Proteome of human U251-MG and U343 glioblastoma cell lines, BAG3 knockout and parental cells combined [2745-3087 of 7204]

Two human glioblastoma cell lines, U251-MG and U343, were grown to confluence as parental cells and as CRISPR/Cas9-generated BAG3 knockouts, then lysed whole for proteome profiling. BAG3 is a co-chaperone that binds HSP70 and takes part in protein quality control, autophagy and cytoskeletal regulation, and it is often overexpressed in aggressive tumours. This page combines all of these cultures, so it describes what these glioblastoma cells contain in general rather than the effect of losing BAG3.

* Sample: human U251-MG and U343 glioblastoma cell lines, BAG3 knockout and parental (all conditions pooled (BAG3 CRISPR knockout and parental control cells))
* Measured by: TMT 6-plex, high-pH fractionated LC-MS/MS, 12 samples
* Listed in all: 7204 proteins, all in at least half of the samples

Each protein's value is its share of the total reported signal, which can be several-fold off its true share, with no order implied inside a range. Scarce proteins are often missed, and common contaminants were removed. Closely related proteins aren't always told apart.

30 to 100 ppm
* AAGAB Alpha- and gamma-adaptin-binding protein p34
* ACAA2 3-ketoacyl-CoA thiolase, mitochondrial
* ACSS2 Acetyl-coenzyme A synthetase, cytoplasmic
* ADPRS ADP-ribosylhydrolase ARH3
* AIF1L Allograft inflammatory factor 1-like
* AKR1C2 Aldo-keto reductase family 1 member C2
* AKR1D1 Aldo-keto reductase family 1 member D1
* ANK2 Ankyrin-2
* ANKRD28 Serine/threonine-protein phosphatase 6 regulatory ankyrin repeat subunit A
* AP2S1 AP-2 complex subunit sigma
* AP3M1 AP-3 complex subunit mu-1
* AP3S1 AP-3 complex subunit sigma-1
* APOL2 Apolipoprotein L2
* APOO MICOS complex subunit MIC26
* ARAP1 Arf-GAP with Rho-GAP domain, ANK repeat and PH domain-containing protein 1
* ARFGAP1 ADP-ribosylation factor GTPase-activating protein 1
* ARFGEF3 Brefeldin A-inhibited guanine nucleotide-exchange protein 3
* ASPM Abnormal spindle-like microcephaly-associated protein
* ATAD1 Outer mitochondrial transmembrane helix translocase
* ATG3 Ubiquitin-like-conjugating enzyme ATG3
* ATG5 Autophagy protein 5
* ATG9A Autophagy-related protein 9A
* ATL1 Atlastin-1
* ATP2C1 Calcium-transporting ATPase type 2C member 1
* ATP5MG ATP synthase F(0) complex subunit g, mitochondrial
* ATP5PF ATP synthase peripheral stalk subunit F6, mitochondrial
* AUH Methylglutaconyl-CoA hydratase, mitochondrial
* AUP1 Lipid droplet-regulating VLDL assembly factor AUP1
* AURKA Aurora kinase A
* BAG2 BAG family molecular chaperone regulator 2
* BAG5 BAG family molecular chaperone regulator 5
* BCAR1 Breast cancer anti-estrogen resistance protein 1
* BCCIP BRCA2 and CDKN1A-interacting protein
* BRD2 Bromodomain-containing protein 2
* BRD8 Bromodomain-containing protein 8
* CA8 Carbonic anhydrase-related protein
* CAPN7 Calpain-7
* CASP3 Caspase-3
* CAVIN2 Caveolae-associated protein 2
* CCDC22 Coiled-coil domain-containing protein 22
* CCDC93 Coiled-coil domain-containing protein 93
* CDH2 Cadherin-2
* CDK5RAP1 Mitochondrial tRNA methylthiotransferase CDK5RAP1
* CEP131 Centrosomal protein of 131 kDa
* CEP55 Centrosomal protein of 55 kDa
* CFAP298 Cilia- and flagella-associated protein 298
* CGGBP1 CGG triplet repeat-binding protein 1
* CHD8 Chromodomain-helicase-DNA-binding protein 8
* CHMP1A Charged multivesicular body protein 1a
* CHMP5 Charged multivesicular body protein 5
* CHMP7 Charged multivesicular body protein 7
* CHTF18 Chromosome transmission fidelity protein 18 homolog
* CIAO1 Probable cytosolic iron-sulfur protein assembly protein CIAO1
* CISD1 CDGSH iron-sulfur domain-containing protein 1
* CISD2 CDGSH iron-sulfur domain-containing protein 2
* CLPP ATP-dependent Clp protease proteolytic subunit, mitochondrial
* CLU Clusterin
* CNOT9 CCR4-NOT transcription complex subunit 9
* COA7 Cytochrome c oxidase assembly factor 7
* COBL Protein cordon-bleu
* COG1 Conserved oligomeric Golgi complex subunit 1
* COG6 Conserved oligomeric Golgi complex subunit 6
* COMMD8 COMM domain-containing protein 8
* COMMD9 COMM domain-containing protein 9
* COQ9 Ubiquinone biosynthesis protein COQ9, mitochondrial
* CPNE2 Copine-2
* CSTB Cystatin-B
* CTPS2 CTP synthase 2
* CUTA Protein CutA
* CWC22 Pre-mRNA-splicing factor CWC22 homolog
* CZIB CXXC motif containing zinc binding protein
* DAAM1 Disheveled-associated activator of morphogenesis 1
* DAPK3 Death-associated protein kinase 3
* DCLK1 Serine/threonine-protein kinase DCLK1
* DCTN3 Dynactin subunit 3
* DCTPP1 dCTP pyrophosphatase 1
* DDT/DDTL D-dopachrome decarboxylase
* DHODH Dihydroorotate dehydrogenase (quinone), mitochondrial
* DIABLO Diablo IAP-binding mitochondrial protein
* DIAPH3 Protein diaphanous homolog 3
* DIS3L2 DIS3-like exonuclease 2
* DLG5 Disks large homolog 5
* DMXL1 DmX-like protein 1
* DNAJB6 DnaJ homolog subfamily B member 6
* DNAJC19 Mitochondrial import inner membrane translocase subunit TIM14
* DNPEP Aspartyl aminopeptidase
* DOCK5 Dedicator of cytokinesis protein 5
* DPM1 Dolichol-phosphate mannosyltransferase subunit 1
* DRAP1 Dr1-associated corepressor
* DUS3L tRNA-dihydrouridine(47) synthase [NAD(P)(+)]-like
* DYNLL1 Dynein light chain 1, cytoplasmic
* DYNLL2 Dynein light chain 2, cytoplasmic
* EDEM3 ER degradation-enhancing alpha-mannosidase-like protein 3
* EHMT2 Histone-lysine N-methyltransferase EHMT2
* EIF6 Eukaryotic translation initiation factor 6
* ELMO2 Engulfment and cell motility protein 2
* ELP2 Elongator complex protein 2
* EMC8 ER membrane protein complex subunit 8
* EMG1 Ribosomal RNA small subunit methyltransferase NEP1
* ENSA Alpha-endosulfine
* EPB41 Protein 4.1
* EPHX2 Bifunctional epoxide hydrolase 2
* EPN1 Epsin-1
* ETFDH Electron transfer flavoprotein-ubiquinone oxidoreductase, mitochondrial
* EXOC6 Exocyst complex component 6
* EXOSC3 Exosome complex component RRP40
* FAM111A Serine protease FAM111A
* FBXL18 F-box/LRR-repeat protein 18
* FHL2 Four and a half LIM domains protein 2
* FKBP1A Peptidyl-prolyl cis-trans isomerase FKBP1A
* FKBP2 Peptidyl-prolyl cis-trans isomerase FKBP2
* FNBP1L Formin-binding protein 1-like
* FNBP4 Formin-binding protein 4
* FSTL1 Follistatin-related protein 1
* FUNDC2 FUN14 domain-containing protein 2
* GCC1 GRIP and coiled-coil domain-containing protein 1
* GIT1 ARF GTPase-activating protein GIT1
* GK/GK3 Glycerol kinase
* GLA Alpha-galactosidase A
* GM2A Ganglioside GM2 activator
* GNA11 Guanine nucleotide-binding protein subunit alpha-11
* GOLPH3 Golgi phosphoprotein 3
* GORASP2 Golgi reassembly-stacking protein 2
* GPC4 Glypican-4
* GPX1 Glutathione peroxidase 1
* GPX4 Phospholipid hydroperoxide glutathione peroxidase GPX4
* GTF2B Transcription initiation factor IIB
* GTF3C3 General transcription factor 3C polypeptide 3
* HARS2 Histidine--tRNA ligase, mitochondrial
* HDGFL3 Hepatoma-derived growth factor-related protein 3
* HEATR5B HEAT repeat-containing protein 5B
* HERC1 Probable E3 ubiquitin-protein ligase HERC1
* HIVEP1 Zinc finger protein 40
* HMGN1 Non-histone chromosomal protein HMG-14
* HNRNPH2 Heterogeneous nuclear ribonucleoprotein H2
* HPCAL1/HPCA Hippocalcin-like protein 1
* HPF1 Histone PARylation factor 1
* IMPA2 Inositol monophosphatase 2
* IRF2BPL Probable E3 ubiquitin-protein ligase IRF2BPL
* IRF3 Interferon regulatory factor 3
* ISG20L2 Interferon-stimulated 20 kDa exonuclease-like 2
* ISOC2 Isochorismatase domain-containing protein 2
* ISY1 Pre-mRNA-splicing factor ISY1 homolog
* ITGA2 Integrin alpha-2
* JUND Transcription factor JunD
* KANK1 KN motif and ankyrin repeat domain-containing protein 1
* KIF3B Kinesin-like protein KIF3B
* KLC4 Kinesin light chain 4
* KLHDC4 Kelch domain-containing protein 4
* KPNA3 Importin subunit alpha-4
* KPNA4 Importin subunit alpha-3
* L3HYPDH Trans-3-hydroxy-L-proline dehydratase
* LCLAT1 Lysocardiolipin acyltransferase 1
* LNPK Endoplasmic reticulum junction formation protein lunapark
* LRSAM1 E3 ubiquitin-protein ligase LRSAM1
* LSM14B Protein LSM14 homolog B
* MAD2L1 Mitotic spindle assembly checkpoint protein MAD2A
* MAN2C1 Alpha-mannosidase 2C1
* MAP2 Microtubule-associated protein 2
* MAPKAPK2 MAP kinase-activated protein kinase 2
* MID1 E3 ubiquitin-protein ligase Midline-1
* MIX23 Protein MIX23
* MORF4L2 Mortality factor 4-like protein 2
* MPP1 55 kDa erythrocyte membrane protein
* MRPL16 Large ribosomal subunit protein uL16m
* MRPL17 Large ribosomal subunit protein bL17m
* MRPL30 Large ribosomal subunit protein uL30m
* MRPL49 Large ribosomal subunit protein mL49
* MRPS10 Small ribosomal subunit protein uS10m
* MRPS14 Small ribosomal subunit protein uS14m
* MRPS23 Small ribosomal subunit protein mS23
* MRPS6 Small ribosomal subunit protein bS6m
* MSTO1 Protein misato homolog 1
* MT2A/MT1G Metallothionein-2
* MTARC2 Mitochondrial amidoxime reducing component 2
* MTX1 Metaxin-1
* MTX3 Metaxin-3
* NAA35 N-alpha-acetyltransferase 35, NatC auxiliary subunit
* NADK2 NAD kinase 2, mitochondrial
* NDRG3 Protein NDRG3
* NDUFA8 NADH dehydrogenase [ubiquinone] 1 alpha subcomplex subunit 8
* NDUFB10 NADH dehydrogenase [ubiquinone] 1 beta subcomplex subunit 10
* NDUFB4 NADH dehydrogenase [ubiquinone] 1 beta subcomplex subunit 4
* NDUFB9 NADH dehydrogenase [ubiquinone] 1 beta subcomplex subunit 9
* NDUFS7 NADH dehydrogenase [ubiquinone] iron-sulfur protein 7, mitochondrial
* NECAP2 Adaptin ear-binding coat-associated protein 2
* NEDD8 Ubiquitin-like protein NEDD8
* NFS1 Cysteine desulfurase
* NGEF Ephexin-1
* NIFK MKI67 FHA domain-interacting nucleolar phosphoprotein
* NIT1 Deaminated glutathione amidase
* NMI N-myc-interactor
* NOM1 Nucleolar MIF4G domain-containing protein 1
* NOVA2 RNA-binding protein Nova-2
* NPC2 NPC intracellular cholesterol transporter 2
* NR3C1 Glucocorticoid receptor
* NSMCE3 Non-structural maintenance of chromosomes element 3 homolog
* NUBP2 Cytosolic Fe-S cluster assembly factor NUBP2
* NUCKS1 Nuclear ubiquitous casein and cyclin-dependent kinase substrate 1
* NVL Nuclear valosin-containing protein-like
* NXN Nucleoredoxin
* ORC4 Origin recognition complex subunit 4
* ORC5 Origin recognition complex subunit 5
* P4HA2 Prolyl 4-hydroxylase subunit alpha-2
* PAAF1 Proteasomal ATPase-associated factor 1
* PAK4 Serine/threonine-protein kinase PAK 4
* PAXX Protein PAXX
* PCYT2 Ethanolamine-phosphate cytidylyltransferase
* PDCD10 Programmed cell death protein 10
* PDCD6 Programmed cell death protein 6
* PFDN4 Prefoldin subunit 4
* PFKFB3 6-phosphofructo-2-kinase/fructose-2,6-bisphosphatase 3
* PHF10 PHD finger protein 10
* PHLDA1 Pleckstrin homology-like domain family A member 1
* PIGT GPI-anchor transamidase component PIGT
* PIH1D1 PIH1 domain-containing protein 1
* PIN4 Peptidyl-prolyl cis-trans isomerase NIMA-interacting 4
* PLD3 5'-3' exonuclease PLD3
* PNKP Bifunctional polynucleotide phosphatase/kinase
* POLD2 DNA polymerase delta subunit 2
* POLR1C DNA-directed RNA polymerases I and III subunit RPAC1
* POLR2E DNA-directed RNA polymerases I, II, and III subunit RPABC1
* POLR2J/POLR2J3/POLR2J2 DNA-directed RNA polymerase II subunit RPB11-a
* POLR2L DNA-directed RNA polymerases I, II, and III subunit RPABC5
* PPIL3 Peptidyl-prolyl cis-trans isomerase-like 3
* PPP1R2/PPP1R2B Protein phosphatase inhibitor 2
* PPP1R21 Protein phosphatase 1 regulatory subunit 21
* PPP2R2A Serine/threonine-protein phosphatase 2A 55 kDa regulatory subunit B alpha isoform
* PPP3CA Protein phosphatase 3 catalytic subunit alpha
* PPP3R1 Calcineurin subunit B type 1
* PREB Guanine nucleotide-exchange factor SEC12
* PRKCI Protein kinase C iota type
* PRPF38A Pre-mRNA-splicing factor 38A
* PRPSAP1 Phosphoribosyl pyrophosphate synthase-associated protein 1
* PTCD1 Pentatricopeptide repeat-containing protein 1, mitochondrial
* PTK2 Focal adhesion kinase 1
* PTMS Parathymosin
* PURA Transcriptional activator protein Pur-alpha
* PURB Transcriptional regulator protein Pur-beta
* PXDN Peroxidasin homolog
* PYM1 Partner of Y14 and mago
* RASSF2 Ras association domain-containing protein 2
* RB1CC1 RB1-inducible coiled-coil protein 1
* RDH14 Retinol dehydrogenase 14
* REPS1 RalBP1-associated Eps domain-containing protein 1
* RFK Riboflavin kinase
* RHOC Rho-related GTP-binding protein RhoC
* RHOT1 Mitochondrial Rho GTPase 1
* RIPOR1 Rho family-interacting cell polarization regulator 1
* RNF114 E3 ubiquitin-protein ligase RNF114
* RP2 Protein XRP2
* RPA3 Replication protein A 14 kDa subunit
* RPL36A Large ribosomal subunit protein eL42
* RPRD1B Regulation of nuclear pre-mRNA domain-containing protein 1B
* RPS27A/UBB/UBC Ubiquitin-ribosomal protein eS31 fusion protein
* RRP8 Ribosomal RNA-processing protein 8
* RUFY3 Protein RUFY3
* RUSF1 RUS family member 1
* RWDD1 RWD domain-containing protein 1
* S100A16 Protein S100-A16
* S100A2 Protein S100-A2
* SBNO1 Protein strawberry notch homolog 1
* SCLY Selenocysteine lyase
* SDHAF2 Succinate dehydrogenase assembly factor 2, mitochondrial
* SEC61A1 Protein transport protein Sec61 subunit alpha isoform 1
* SHC1 SHC-transforming protein 1
* SHROOM3 Protein Shroom3
* SLC12A7 Solute carrier family 12 member 7
* SLC25A10 Mitochondrial dicarboxylate carrier
* SMARCD2 SWI/SNF-related matrix-associated actin-dependent regulator of chromatin subfamily D member 2
* SMC6 Structural maintenance of chromosomes protein 6
* SMNDC1 Survival of motor neuron-related-splicing factor 30
* SNTB1 Beta-1-syntrophin
* SORBS2 Sorbin and SH3 domain-containing protein 2
* SOX9 Transcription factor SOX-9
* SPC24 Kinetochore protein Spc24
* SPC25 Kinetochore protein Spc25
* SPCS2 Signal peptidase complex subunit 2
* SPOUT1 28S rRNA (uridine-N(3))-methyltransferase
* SPR Sepiapterin reductase
* SRSF2 Serine/arginine-rich splicing factor 2
* SSR4 Translocon-associated protein subunit delta
* STAG1 Cohesin subunit SA-1
* STAM2 Signal transducing adapter molecule 2
* STAT5B/STAT5A Signal transducer and activator of transcription 5B
* STIM1 Stromal interaction molecule 1
* STMN1 Stathmin
* STOML2 Stomatin-like protein 2, mitochondrial
* STRIP1 Striatin-interacting protein 1
* STX5 Syntaxin-5
* SURF4 Surfeit locus protein 4
* SYNC Syncoilin
* SYNRG Synergin gamma
* TANC1 Protein TANC1
* TAP1 Antigen peptide transporter 1
* TATDN1 Deoxyribonuclease TATDN1
* TAX1BP1 Tax1-binding protein 1
* TBC1D4 TBC1 domain family member 4
* THOC6 THO complex subunit 6
* TIMM13 Mitochondrial import inner membrane translocase subunit Tim13
* TM9SF4 Transmembrane 9 superfamily member 4
* TMEM126A Transmembrane protein 126A
* TMEM131 Transmembrane protein 131
* TMT1B Thiol S-methyltransferase TMT1B
* TMTC3 Protein O-mannosyl-transferase TMTC3
* TOR1A Torsin-1A
* TOR1AIP1 Torsin-1A-interacting protein 1
* TP53I3 Quinone oxidoreductase PIG3
* TRIM2 Tripartite motif-containing protein 2
* TRIM36 E3 ubiquitin-protein ligase TRIM36
* TRIM5 Tripartite motif-containing protein 5
* TRIM65 E3 ubiquitin-protein ligase TRIM65
* TRIP10 Cdc42-interacting protein 4
* TRMT5 tRNA (guanine(37)-N(1))-methyltransferase
* TSPO Translocator protein
* TTC4 Tetratricopeptide repeat protein 4
* TTN Titin
* TXN2 Thioredoxin, mitochondrial
* UAP1L1 UDP-N-acetylhexosamine pyrophosphorylase-like protein 1
* UBA7 Ubiquitin-like modifier-activating enzyme 7
* UBE2C Ubiquitin-conjugating enzyme E2 C
* UBQLN1 Ubiquilin-1
* UBQLN4 Ubiquilin-4
* UBR2 E3 ubiquitin-protein ligase UBR2
* UCKL1 Uridine-cytidine kinase-like 1
* URB1 Nucleolar pre-ribosomal-associated protein 1
* USE1 Vesicle transport protein USE1
* UTP15 U3 small nucleolar RNA-associated protein 15 homolog
* VKORC1 Vitamin K epoxide reductase complex subunit 1
* VKORC1L1 Vitamin K epoxide reductase complex subunit 1-like protein 1
* VLDLR Very low-density lipoprotein receptor
* VPS16 Vacuolar protein sorting-associated protein 16 homolog
* VPS33B Vacuolar protein sorting-associated protein 33B
* VPS4B Vacuolar protein sorting-associated protein 4B
* VPS51 Vacuolar protein sorting-associated protein 51 homolog
* WDFY1 WD repeat and FYVE domain-containing protein 1
* WDR18 WD repeat-containing protein 18
* WDR41 WD repeat-containing protein 41
* WDR77 Methylosome protein WDR77
* WLS Protein wntless homolog
* ZNF512 Zinc finger protein 512
* ZNF598 E3 ubiquitin-protein ligase ZNF598
* ZWILCH Protein zwilch homolog